LPC 24:6

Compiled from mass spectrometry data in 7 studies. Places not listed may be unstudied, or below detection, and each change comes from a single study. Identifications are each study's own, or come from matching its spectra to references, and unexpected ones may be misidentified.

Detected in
  cerebral cortex (Mus musculus) — 3 studies
  skeletal muscle (Mus musculus) — 2 studies
  liver (Mus musculus) — 2 studies
  basal ganglia (Mus musculus) — 2 studies
  cerebellum (Mus musculus) — 2 studies
  hippocampus (Mus musculus) — 2 studies
  medulla (Mus musculus) — 2 studies
  olfactory bulb (Mus musculus) — 2 studies
  epididymal adipose tissue (Mus musculus) — 1 study
  hypothalamus (Mus musculus) — 1 study
  midbrain (Mus musculus) — 1 study
  pons (Mus musculus) — 1 study
  thalamus (Mus musculus) — 1 study
  blood plasma (Mus musculus) — 1 study

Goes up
  liver of male C57BL/6J mice | aged (112 weeks) vs young (8 weeks) | 1.7x (n=5)